D-3-phosphoglycerate dehydrogenase (Os06g0655100) in Oryza sativa [A0A0P0WZL3]

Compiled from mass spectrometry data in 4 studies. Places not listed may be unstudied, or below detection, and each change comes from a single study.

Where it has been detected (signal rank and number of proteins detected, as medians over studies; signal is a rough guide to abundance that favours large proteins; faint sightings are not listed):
  shoot — no. 1300 of 4300 (1 study)
  leaf — no. 1900 of 6800 (2 studies, 1300 to 2500)
  seedling — no. 1700 of 4200 (1 study)
  shoot (Oryza sativa with Rhizoctonia solani) — no. 1700 of 4300 (1 study)